Felis catus HSPG2 Heparan sulfate proteoglycan 2 [A0A5F5Y6R8]

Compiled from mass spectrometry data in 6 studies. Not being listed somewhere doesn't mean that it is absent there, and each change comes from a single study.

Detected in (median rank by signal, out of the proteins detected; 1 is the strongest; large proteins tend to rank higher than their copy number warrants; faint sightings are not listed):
urine [no. 13 of 200 (1 study)]
renal medulla [no. 160 of 2400 (1 study)]
adipose tissue [no. 120 of 350 (1 study)]
renal cortex [no. 550 of 2600 (1 study)]
oocytes [no. 840 of 3200 (1 study)]
blood serum [no. 720 of 1600 (1 study)]
skeletal muscle [no. 930 of 2100 (1 study)]
connective tissue [no. 900 of 1800 (1 study)]

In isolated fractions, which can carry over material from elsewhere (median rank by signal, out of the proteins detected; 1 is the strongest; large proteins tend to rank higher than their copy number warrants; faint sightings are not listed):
kidney, amyloid fibril extract [no. 20 of 390 (1 study)]